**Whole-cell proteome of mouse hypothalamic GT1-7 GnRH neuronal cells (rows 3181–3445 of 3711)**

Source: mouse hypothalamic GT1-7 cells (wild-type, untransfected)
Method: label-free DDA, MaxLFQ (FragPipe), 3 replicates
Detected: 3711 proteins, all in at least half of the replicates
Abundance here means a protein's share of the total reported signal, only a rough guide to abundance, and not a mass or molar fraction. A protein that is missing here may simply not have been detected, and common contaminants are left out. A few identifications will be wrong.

{"gene": "Galnt7", "share (ppm)": 18, "found_in": "2/3"}
{"gene": "Rbbp5", "share (ppm)": 18, "found_in": "3/3"}
{"gene": "Dcaf7", "share (ppm)": 18, "found_in": "2/3"}
{"gene": "Arhgap6", "share (ppm)": 18, "found_in": "2/3"}
{"gene": "Rrp1", "share (ppm)": 18, "found_in": "2/3"}
{"gene": "Myo9b", "share (ppm)": 18, "found_in": "3/3"}
{"gene": "Snx15", "share (ppm)": 18, "found_in": "2/3"}
{"gene": "Nop2", "share (ppm)": 18, "found_in": "3/3"}
{"gene": "Vps11", "share (ppm)": 18, "found_in": "3/3"}
{"gene": "Entpd5", "share (ppm)": 18, "found_in": "3/3"}
{"gene": "Gem", "share (ppm)": 18, "found_in": "3/3"}
{"gene": "Ptpmt1", "share (ppm)": 18, "found_in": "2/3"}
{"gene": "Rab11fip5", "share (ppm)": 17, "found_in": "3/3"}
{"gene": "Habp4", "share (ppm)": 17, "found_in": "3/3"}
{"gene": "Tmem176b", "share (ppm)": 17, "found_in": "2/3"}
{"gene": "Eef2k", "share (ppm)": 17, "found_in": "3/3"}
{"gene": "Nup88", "share (ppm)": 17, "found_in": "3/3"}
{"gene": "Shoc2", "share (ppm)": 17, "found_in": "3/3"}
{"gene": "Shtn1", "share (ppm)": 17, "found_in": "3/3"}
{"gene": "Nmd3", "share (ppm)": 17, "found_in": "2/3"}
{"gene": "Chaf1a", "share (ppm)": 17, "found_in": "3/3"}
{"gene": "Wdr47", "share (ppm)": 17, "found_in": "2/3"}
{"gene": "Tapt1", "share (ppm)": 17, "found_in": "2/3"}
{"gene": "Bpgm", "share (ppm)": 17, "found_in": "3/3"}
{"gene": "Fsd1", "share (ppm)": 17, "found_in": "3/3"}
{"gene": "Slit2", "share (ppm)": 17, "found_in": "2/3"}
{"gene": "Ndc80", "share (ppm)": 17, "found_in": "3/3"}
{"gene": "Acsf3", "share (ppm)": 17, "found_in": "3/3"}
{"gene": "Commd6", "share (ppm)": 17, "found_in": "2/3"}
{"gene": "Dhx36", "share (ppm)": 17, "found_in": "3/3"}
{"gene": "Mettl1", "share (ppm)": 17, "found_in": "3/3"}
{"gene": "Erbin", "share (ppm)": 17, "found_in": "3/3"}
{"gene": "Heg1", "share (ppm)": 17, "found_in": "3/3"}
{"gene": "Nup98", "share (ppm)": 17, "found_in": "3/3"}
{"gene": "Gid8", "share (ppm)": 17, "found_in": "3/3"}
{"gene": "Lactb", "share (ppm)": 17, "found_in": "3/3"}
{"gene": "Ctif", "share (ppm)": 17, "found_in": "2/3"}
{"gene": "Exog", "share (ppm)": 17, "found_in": "3/3"}
{"gene": "Pptc7", "share (ppm)": 17, "found_in": "2/3"}
{"gene": "Bcas2", "share (ppm)": 17, "found_in": "2/3"}
{"gene": "Vps13a", "share (ppm)": 17, "found_in": "3/3"}
{"gene": "Zfp2", "share (ppm)": 17, "found_in": "2/3"}
{"gene": "Pdzd8", "share (ppm)": 17, "found_in": "3/3"}
{"gene": "Yes1", "share (ppm)": 17, "found_in": "3/3"}
{"gene": "Tsc22d4", "share (ppm)": 17, "found_in": "2/3"}
{"gene": "Trim32", "share (ppm)": 17, "found_in": "3/3"}
{"gene": "Zdhhc20", "share (ppm)": 17, "found_in": "2/3"}
{"gene": "Spg21", "share (ppm)": 17, "found_in": "2/3"}
{"gene": "Wrnip1", "share (ppm)": 17, "found_in": "3/3"}
{"gene": "Nebl", "share (ppm)": 17, "found_in": "3/3"}
{"gene": "Nedd1", "share (ppm)": 17, "found_in": "3/3"}
{"gene": "Mpi", "share (ppm)": 17, "found_in": "2/3"}
{"gene": "Nosip", "share (ppm)": 17, "found_in": "3/3"}
{"gene": "Stx18", "share (ppm)": 16, "found_in": "2/3"}
{"gene": "Pir", "share (ppm)": 16, "found_in": "2/3"}
{"gene": "Cdk5rap3", "share (ppm)": 16, "found_in": "3/3"}
{"gene": "Micu2", "share (ppm)": 16, "found_in": "3/3"}
{"gene": "Fam20b", "share (ppm)": 16, "found_in": "3/3"}
{"gene": "Maea", "share (ppm)": 16, "found_in": "3/3"}
{"gene": "Ankrd28", "share (ppm)": 16, "found_in": "3/3"}
{"gene": "Focad", "share (ppm)": 16, "found_in": "3/3"}
{"gene": "Aida", "share (ppm)": 16, "found_in": "2/3"}
{"gene": "Sorbs2", "share (ppm)": 16, "found_in": "3/3"}
{"gene": "Fut8", "share (ppm)": 16, "found_in": "3/3"}
{"gene": "Rbm27", "share (ppm)": 16, "found_in": "3/3"}
{"gene": "Gcc2", "share (ppm)": 16, "found_in": "3/3"}
{"gene": "Cox7a2l", "share (ppm)": 16, "found_in": "2/3"}
{"gene": "Vps16", "share (ppm)": 16, "found_in": "3/3"}
{"gene": "Celf2", "share (ppm)": 16, "found_in": "3/3"}
{"gene": "Pdxp", "share (ppm)": 16, "found_in": "3/3"}
{"gene": "Cpsf2", "share (ppm)": 16, "found_in": "3/3"}
{"gene": "Mmaa", "share (ppm)": 16, "found_in": "3/3"}
{"gene": "Rabep1", "share (ppm)": 16, "found_in": "3/3"}
{"gene": "Dmac2l", "share (ppm)": 16, "found_in": "2/3"}
{"gene": "Npnt", "share (ppm)": 16, "found_in": "3/3"}
{"gene": "Letmd1", "share (ppm)": 16, "found_in": "3/3"}
{"gene": "Cab39", "share (ppm)": 16, "found_in": "3/3"}
{"gene": "Ankrd44", "share (ppm)": 16, "found_in": "3/3"}
{"gene": "Ubfd1", "share (ppm)": 16, "found_in": "2/3"}
{"gene": "Tesk2", "share (ppm)": 16, "found_in": "2/3"}
{"gene": "Tdp1", "share (ppm)": 16, "found_in": "3/3"}
{"gene": "Pid1", "share (ppm)": 16, "found_in": "2/3"}
{"gene": "Mrps18a", "share (ppm)": 16, "found_in": "2/3"}
{"gene": "Daglb", "share (ppm)": 16, "found_in": "2/3"}
{"gene": "Nhlrc3", "share (ppm)": 16, "found_in": "2/3"}
{"gene": "Ptpn9", "share (ppm)": 16, "found_in": "3/3"}
{"gene": "Cdc40", "share (ppm)": 16, "found_in": "3/3"}
{"gene": "Aup1", "share (ppm)": 16, "found_in": "2/3"}
{"gene": "Fam3c", "share (ppm)": 16, "found_in": "2/3"}
{"gene": "Dis3l2", "share (ppm)": 16, "found_in": "3/3"}
{"gene": "Trip13", "share (ppm)": 16, "found_in": "3/3"}
{"gene": "Trappc12", "share (ppm)": 16, "found_in": "3/3"}
{"gene": "Smarce1", "share (ppm)": 16, "found_in": "3/3"}
{"gene": "Fkbp15", "share (ppm)": 16, "found_in": "3/3"}
{"gene": "Naa25", "share (ppm)": 16, "found_in": "3/3"}
{"gene": "Nfyc", "share (ppm)": 16, "found_in": "2/3"}
{"gene": "Hddc2", "share (ppm)": 16, "found_in": "2/3"}
{"gene": "Hacl1", "share (ppm)": 15, "found_in": "3/3"}
{"gene": "Atrn", "share (ppm)": 15, "found_in": "3/3"}
{"gene": "Fbxo30", "share (ppm)": 15, "found_in": "2/3"}
{"gene": "Usp19", "share (ppm)": 15, "found_in": "3/3"}
{"gene": "Parp12", "share (ppm)": 15, "found_in": "3/3"}
{"gene": "Dvl2", "share (ppm)": 15, "found_in": "3/3"}
{"gene": "Kctd5", "share (ppm)": 15, "found_in": "2/3"}
{"gene": "Vars2", "share (ppm)": 15, "found_in": "3/3"}
{"gene": "Rabl6", "share (ppm)": 15, "found_in": "3/3"}
{"gene": "Rbsn", "share (ppm)": 15, "found_in": "2/3"}
{"gene": "Usp10", "share (ppm)": 15, "found_in": "3/3"}
{"gene": "Sipa1", "share (ppm)": 15, "found_in": "3/3"}
{"gene": "Amacr", "share (ppm)": 15, "found_in": "3/3"}
{"gene": "Golga1", "share (ppm)": 15, "found_in": "3/3"}
{"gene": "Myo7a", "share (ppm)": 15, "found_in": "3/3"}
{"gene": "Nusap1", "share (ppm)": 15, "found_in": "3/3"}
{"gene": "Ciao3", "share (ppm)": 15, "found_in": "3/3"}
{"gene": "Rin1", "share (ppm)": 15, "found_in": "3/3"}
{"gene": "Map4k1", "share (ppm)": 15, "found_in": "3/3"}
{"gene": "Crnkl1", "share (ppm)": 15, "found_in": "3/3"}
{"gene": "Map4k4", "share (ppm)": 15, "found_in": "3/3"}
{"gene": "Phkb", "share (ppm)": 15, "found_in": "3/3"}
{"gene": "Ppfia2", "share (ppm)": 15, "found_in": "3/3"}
{"gene": "Myo18a", "share (ppm)": 15, "found_in": "3/3"}
{"gene": "Med15", "share (ppm)": 15, "found_in": "2/3"}
{"gene": "Fcsk", "share (ppm)": 15, "found_in": "3/3"}
{"gene": "Glce", "share (ppm)": 15, "found_in": "3/3"}
{"gene": "Adcy9", "share (ppm)": 15, "found_in": "2/3"}
{"gene": "Cdc123", "share (ppm)": 15, "found_in": "3/3"}
{"gene": "Pcyox1l", "share (ppm)": 15, "found_in": "3/3"}
{"gene": "Ankle2", "share (ppm)": 15, "found_in": "2/3"}
{"gene": "Yrdc", "share (ppm)": 15, "found_in": "3/3"}
{"gene": "Tacc1", "share (ppm)": 15, "found_in": "3/3"}
{"gene": "Znf330", "share (ppm)": 15, "found_in": "2/3"}
{"gene": "Tk1", "share (ppm)": 15, "found_in": "3/3"}
{"gene": "Bcl2l1", "share (ppm)": 15, "found_in": "2/3"}
{"gene": "Bloc1s4", "share (ppm)": 15, "found_in": "2/3"}
{"gene": "Hbs1l", "share (ppm)": 15, "found_in": "3/3"}
{"gene": "Scrn2", "share (ppm)": 15, "found_in": "3/3"}
{"gene": "Pex6", "share (ppm)": 15, "found_in": "2/3"}
{"gene": "Sik3", "share (ppm)": 15, "found_in": "2/3"}
{"gene": "Zc3hc1", "share (ppm)": 15, "found_in": "3/3"}
{"gene": "Vps13c", "share (ppm)": 15, "found_in": "3/3"}
{"gene": "Ifrd1", "share (ppm)": 15, "found_in": "2/3"}
{"gene": "Inpp5f", "share (ppm)": 15, "found_in": "3/3"}
{"gene": "Fam120c", "share (ppm)": 15, "found_in": "3/3"}
{"gene": "Csnk1a1", "share (ppm)": 15, "found_in": "2/3"}
{"gene": "Cks2", "share (ppm)": 15, "found_in": "2/3"}
{"gene": "Osbpl3", "share (ppm)": 15, "found_in": "3/3"}
{"gene": "Ncor2", "share (ppm)": 15, "found_in": "3/3"}
{"gene": "Polb", "share (ppm)": 15, "found_in": "2/3"}
{"gene": "Itch", "share (ppm)": 15, "found_in": "2/3"}
{"gene": "Mocs2", "share (ppm)": 15, "found_in": "2/3"}
{"gene": "Asrgl1", "share (ppm)": 15, "found_in": "2/3"}
{"gene": "Knstrn", "share (ppm)": 14, "found_in": "3/3"}
{"gene": "Tubgcp3", "share (ppm)": 14, "found_in": "3/3"}
{"gene": "Sacs", "share (ppm)": 14, "found_in": "2/3"}
{"gene": "Calcoco1", "share (ppm)": 14, "found_in": "3/3"}
{"gene": "Nit1", "share (ppm)": 14, "found_in": "2/3"}
{"gene": "Mon2", "share (ppm)": 14, "found_in": "3/3"}
{"gene": "Prkcb", "share (ppm)": 14, "found_in": "2/3"}
{"gene": "Iws1", "share (ppm)": 14, "found_in": "3/3"}
{"gene": "Tbc1d10b", "share (ppm)": 14, "found_in": "3/3"}
{"gene": "Tbce", "share (ppm)": 14, "found_in": "2/3"}
{"gene": "Mecp2", "share (ppm)": 14, "found_in": "3/3"}
{"gene": "Tax1bp1", "share (ppm)": 14, "found_in": "3/3"}
{"gene": "Irf2bp1", "share (ppm)": 14, "found_in": "2/3"}
{"gene": "Samd4a", "share (ppm)": 14, "found_in": "3/3"}
{"gene": "Edc3", "share (ppm)": 14, "found_in": "2/3"}
{"gene": "Tradd", "share (ppm)": 14, "found_in": "3/3"}
{"gene": "Pik3r4", "share (ppm)": 14, "found_in": "3/3"}
{"gene": "Spats2", "share (ppm)": 14, "found_in": "3/3"}
{"gene": "Antkmt", "share (ppm)": 14, "found_in": "2/3"}
{"gene": "Rad50", "share (ppm)": 14, "found_in": "3/3"}
{"gene": "Coro2b", "share (ppm)": 14, "found_in": "2/3"}
{"gene": "Ero1b", "share (ppm)": 14, "found_in": "3/3"}
{"gene": "Gtf3c5", "share (ppm)": 14, "found_in": "3/3"}
{"gene": "Nubpl", "share (ppm)": 14, "found_in": "2/3"}
{"gene": "Gfer", "share (ppm)": 14, "found_in": "2/3"}
{"gene": "Haus1", "share (ppm)": 14, "found_in": "3/3"}
{"gene": "Saal1", "share (ppm)": 14, "found_in": "3/3"}
{"gene": "Nudt14", "share (ppm)": 14, "found_in": "2/3"}
{"gene": "Ltn1", "share (ppm)": 14, "found_in": "3/3"}
{"gene": "Ppp1r1a", "share (ppm)": 14, "found_in": "2/3"}
{"gene": "Rabggta", "share (ppm)": 14, "found_in": "3/3"}
{"gene": "Optn", "share (ppm)": 14, "found_in": "3/3"}
{"gene": "Tecpr1", "share (ppm)": 14, "found_in": "3/3"}
{"gene": "Ssna1", "share (ppm)": 14, "found_in": "2/3"}
{"gene": "Eri1", "share (ppm)": 14, "found_in": "2/3"}
{"gene": "Pdp1", "share (ppm)": 14, "found_in": "3/3"}
{"gene": "Nkiras2", "share (ppm)": 14, "found_in": "2/3"}
{"gene": "Raf1", "share (ppm)": 14, "found_in": "2/3"}
{"gene": "Ctu2", "share (ppm)": 14, "found_in": "3/3"}
{"gene": "Paf1", "share (ppm)": 14, "found_in": "3/3"}
{"gene": "Toe1", "share (ppm)": 13, "found_in": "3/3"}
{"gene": "Kif15", "share (ppm)": 13, "found_in": "3/3"}
{"gene": "Lrrc20", "share (ppm)": 13, "found_in": "3/3"}
{"gene": "Wdr6", "share (ppm)": 13, "found_in": "2/3"}
{"gene": "Katnal1", "share (ppm)": 13, "found_in": "3/3"}
{"gene": "Abcb10", "share (ppm)": 13, "found_in": "3/3"}
{"gene": "Exosc7", "share (ppm)": 13, "found_in": "3/3"}
{"gene": "Cuedc2", "share (ppm)": 13, "found_in": "2/3"}
{"gene": "Rps6ka5", "share (ppm)": 13, "found_in": "3/3"}
{"gene": "Gmpr2", "share (ppm)": 13, "found_in": "3/3"}
{"gene": "Ubr5", "share (ppm)": 13, "found_in": "3/3"}
{"gene": "Triap1", "share (ppm)": 13, "found_in": "2/3"}
{"gene": "Erbb2", "share (ppm)": 13, "found_in": "3/3"}
{"gene": "Snapin", "share (ppm)": 13, "found_in": "2/3"}
{"gene": "Q9CYI0", "share (ppm)": 13, "found_in": "3/3"}
{"gene": "Slc9a1", "share (ppm)": 13, "found_in": "2/3"}
{"gene": "Snap23", "share (ppm)": 13, "found_in": "3/3"}
{"gene": "Serpinb8", "share (ppm)": 13, "found_in": "3/3"}
{"gene": "Cpe", "share (ppm)": 13, "found_in": "3/3"}
{"gene": "Rnf2", "share (ppm)": 13, "found_in": "2/3"}
{"gene": "Rnf14", "share (ppm)": 13, "found_in": "3/3"}
{"gene": "Dlg3", "share (ppm)": 13, "found_in": "2/3"}
{"gene": "Ifi204", "share (ppm)": 13, "found_in": "3/3"}
{"gene": "Npm3", "share (ppm)": 13, "found_in": "3/3"}
{"gene": "Trim33", "share (ppm)": 13, "found_in": "3/3"}
{"gene": "Sptlc1", "share (ppm)": 13, "found_in": "2/3"}
{"gene": "Tsen34", "share (ppm)": 13, "found_in": "3/3"}
{"gene": "Parl", "share (ppm)": 13, "found_in": "2/3"}
{"gene": "Golga4", "share (ppm)": 13, "found_in": "2/3"}
{"gene": "Pdcl", "share (ppm)": 13, "found_in": "3/3"}
{"gene": "RO60", "share (ppm)": 13, "found_in": "2/3"}
{"gene": "Pithd1", "share (ppm)": 13, "found_in": "3/3"}
{"gene": "Washc5", "share (ppm)": 13, "found_in": "3/3"}
{"gene": "Mark2", "share (ppm)": 13, "found_in": "3/3"}
{"gene": "Gmppa", "share (ppm)": 13, "found_in": "3/3"}
{"gene": "Fgfr1op2", "share (ppm)": 12, "found_in": "2/3"}
{"gene": "Scly", "share (ppm)": 12, "found_in": "2/3"}
{"gene": "Alg9", "share (ppm)": 12, "found_in": "2/3"}
{"gene": "Mrpl2", "share (ppm)": 12, "found_in": "2/3"}
{"gene": "Ctr9", "share (ppm)": 12, "found_in": "2/3"}
{"gene": "Tbc1d24", "share (ppm)": 12, "found_in": "3/3"}
{"gene": "Hspbap1", "share (ppm)": 12, "found_in": "3/3"}
{"gene": "Lpcat1", "share (ppm)": 12, "found_in": "2/3"}
{"gene": "Elp2", "share (ppm)": 12, "found_in": "3/3"}
{"gene": "Vsig10", "share (ppm)": 12, "found_in": "2/3"}
{"gene": "Mtor", "share (ppm)": 12, "found_in": "3/3"}
{"gene": "Fdx2", "share (ppm)": 12, "found_in": "2/3"}
{"gene": "Akt1", "share (ppm)": 12, "found_in": "3/3"}
{"gene": "Prpf39", "share (ppm)": 12, "found_in": "3/3"}
{"gene": "Them6", "share (ppm)": 12, "found_in": "2/3"}
{"gene": "Gnpat", "share (ppm)": 12, "found_in": "3/3"}
{"gene": "Stk38", "share (ppm)": 12, "found_in": "3/3"}
{"gene": "Cadps", "share (ppm)": 12, "found_in": "3/3"}
{"gene": "Alg5", "share (ppm)": 12, "found_in": "2/3"}
{"gene": "Tigar", "share (ppm)": 12, "found_in": "3/3"}
{"gene": "Hk2", "share (ppm)": 12, "found_in": "2/3"}
{"gene": "Tanc1", "share (ppm)": 12, "found_in": "3/3"}
{"gene": "Rcc1", "share (ppm)": 12, "found_in": "3/3"}
{"gene": "Lztfl1", "share (ppm)": 12, "found_in": "2/3"}
{"gene": "Man2c1", "share (ppm)": 12, "found_in": "3/3"}
{"gene": "Smarca2", "share (ppm)": 12, "found_in": "2/3"}
{"gene": "Q9D7E4", "share (ppm)": 12, "found_in": "2/3"}
{"gene": "Cox15", "share (ppm)": 12, "found_in": "2/3"}
{"gene": "Atg16l1", "share (ppm)": 12, "found_in": "3/3"}
{"gene": "Ndufaf1", "share (ppm)": 12, "found_in": "2/3"}
{"gene": "Igsf3", "share (ppm)": 12, "found_in": "2/3"}
{"gene": "Ctcf", "share (ppm)": 12, "found_in": "2/3"}
{"gene": "Ttc28", "share (ppm)": 12, "found_in": "3/3"}
{"gene": "Slc41a3", "share (ppm)": 12, "found_in": "2/3"}
{"gene": "Bri3bp", "share (ppm)": 12, "found_in": "3/3"}
{"gene": "Rmdn3", "share (ppm)": 12, "found_in": "2/3"}
{"gene": "Hexim1", "share (ppm)": 12, "found_in": "2/3"}
{"gene": "Gpr107", "share (ppm)": 12, "found_in": "2/3"}
{"gene": "Pals2", "share (ppm)": 12, "found_in": "3/3"}